**Arabidopsis thaliana At1g29025 – Calcium-binding EF-hand family protein**

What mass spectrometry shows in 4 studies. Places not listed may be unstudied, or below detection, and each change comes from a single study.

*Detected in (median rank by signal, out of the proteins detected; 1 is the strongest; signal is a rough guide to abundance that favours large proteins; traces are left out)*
  root; no. 2900 of 7100 (2 studies, 1400 to 4400)
  seedling; no. 2900 of 5000 (1 study)

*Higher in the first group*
  shoots of Arabidopsis thaliana seedlings | 48 h phosphate resupply vs continued phosphate starvation | 4.6-fold (n=4)
  Arabidopsis thaliana Col-0 plants | nitrogen starvation vs control with nitrogen | quantified only in nitrogen starvation (n=4)
  Arabidopsis thaliana plants | nitrogen starvation vs control with nitrogen, in atg5 knockout | quantified only in atg5 N starvation (n=4)
  Arabidopsis thaliana plants | nitrogen starvation vs control with nitrogen, in atg7 knockout | quantified only in atg7 N starvation (n=4)
  Arabidopsis thaliana plants | nitrogen starvation vs control with nitrogen, in atg8 nine-gene mutant | quantified only in atg8 N starvation (n=4)

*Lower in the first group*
  whole seedlings of Arabidopsis thaliana Col-0 grown 3 days in the dark | 24 h white light vs 0 h (etiolated) | 2.2-fold (n=3)
  whole seedlings of Arabidopsis thaliana Col-0 grown 3 days in the dark | 48 h white light vs 0 h (etiolated) | 2.8-fold (n=3)
  whole seedlings of Arabidopsis thaliana Col-0 grown 3 days in the dark | 72 h white light vs 0 h (etiolated) | 6-fold (n=3)
  whole seedlings of Arabidopsis thaliana Col-0 grown 3 days in the dark | 96 h white light vs 0 h (etiolated) | 4.7-fold (n=3)